DHRS7C – Dehydrogenase/reductase SDR family member 7C in Sus scrofa

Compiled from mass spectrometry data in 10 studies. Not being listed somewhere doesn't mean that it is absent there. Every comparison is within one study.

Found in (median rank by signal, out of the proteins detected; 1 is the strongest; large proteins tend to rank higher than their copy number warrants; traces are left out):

* heart: #200 of 1400 (1 study)
* skeletal muscle: #450 of 3000 (1 study)
* right ventricle: #1000 of 5000 (1 study)
* vocal fold: #580 of 1600 (1 study)
* left ventricle: #1200 of 5000 (1 study)
* fermented sausage (Sus scrofa with Lactococcus lactis): #770 of 1900 (1 study)
* heart left ventricle: #860 of 2400 (2 studies, 780 to 950)
* skeletal muscle: #540 of 780 (1 study)
* longissimus dorsi muscle: #1600 of 5100 (1 study)
* left atrium: #1800 of 5200 (1 study)
* right atrium: #2000 of 5200 (1 study)
* heart: #1400 of 2400 (1 study)

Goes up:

* longissimus dorsi muscle of large-body Lijiang pigs | 6 months vs 0 months old, large-body Lijiang pigs | 3.1x (n=3)
* longissimus dorsi muscle of small-body Lijiang pigs | 6 months vs 0 months old, small-body Lijiang pigs | 2.6x (n=3)